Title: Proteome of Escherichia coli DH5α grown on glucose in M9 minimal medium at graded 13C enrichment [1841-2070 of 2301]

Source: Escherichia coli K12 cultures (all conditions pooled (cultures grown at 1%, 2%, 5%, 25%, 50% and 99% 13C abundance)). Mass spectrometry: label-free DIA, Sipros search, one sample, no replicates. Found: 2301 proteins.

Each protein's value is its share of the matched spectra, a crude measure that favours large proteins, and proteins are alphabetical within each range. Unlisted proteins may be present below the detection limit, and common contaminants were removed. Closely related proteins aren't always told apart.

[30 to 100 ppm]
- aaaT
- acpS
- amiC
- aphA
- arnA
- arsC
- artM
- atoC
- bcr
- bcsZ
- btsR
- btuD
- cbl
- cdh
- chbG
- chpB
- cmoM
- creC
- cspB
- csrD
- cusB
- cysW
- cysZ
- dam
- dcuS
- dosP
- dpiA
- dppB
- dtd
- elyC
- entD
- epmC
- eptB
- erpA
- eutL
- fadJ
- fadM
- feaB
- fhlA
- fis
- ftsL
- ftsW
- gadE
- gfcD
- glpG
- glxK
- gmd
- hda
- hlyE
- holD
- hybD
- hycA
- hypB
- ibpB
- iraP
- lpxH
- malM
- mazG
- mdtB
- mlrA
- mltG
- mngR
- mntR
- mobB
- mraY
- msrP
- nanA
- narQ
- norV
- pdeB
- perM
- psiF
- recF
- rimK
- rmuC
- rnk
- rsd
- rsxB
- rutR
- ruvA
- sdhD
- sdhE
- selU
- tatC
- thiB
- thiD
- truC
- tusA
- ubiC
- waaL
- waaY
- wecA
- yaeP
- yaiW
- yajI
- ybaA
- ybbO
- ybfE
- ybhL
- ybhR
- ycaK
- ycaR
- yccS
- yciH
- ydcK
- ydeN
- ydhJ
- ygbI
- ygdQ
- ygfA
- ygiD
- yhaK
- yhfG
- yidE
- yihG
- yjgH
- yjjJ
- yobH
- yqiA
- yqjE
- yqjK
- yrbL
- ytjB
- zraR

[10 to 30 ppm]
- acpT
- alsK
- amtB
- araA
- atl
- basR
- basS
- cedA
- creB
- csgG
- cspD
- cueR
- cusC
- cvpA
- dcuR
- ddpA
- efeB
- emtA
- entS
- epmB
- eutC
- exoX
- fetB
- fieF
- folK
- ftsQ
- fumE
- glrK
- gltJ
- gltS
- gluQ
- hslR
- idi
- idnO
- ilvY
- ispU
- lsrB
- manC
- matP
- mcrC
- mdlA
- mdtC
- melA
- moeB
- mtgA
- mtr
- nanK
- nanQ
- nei
- nth
- nudG
- nuoM
- oppD
- pflD
- pheP
- phnO
- phnP
- phoR
- plsY
- pspC
- qseB
- queG
- radD
- rpoH
- sapB
- sapC
- selO
- sgbH
- tatD
- tdcE
- tmcA
- treC
- tusE
- ubiA
- uhpA
- uppP
- ybfA
- ybhS
- ycbJ
- yciC
- ycjW
- yddA
- ydgD
- ydiH
- ydjY
- yeaE
- yebO
- yecE
- yecN
- yegR
- yejB
- yfbV
- ygfF
- yghJ
- ygiS
- yhhS
- yhhT
- yidQ
- yigZ
- yihL
- yihT
- yjaB
- yjbJ
- yjjG
- yliI
- ynaI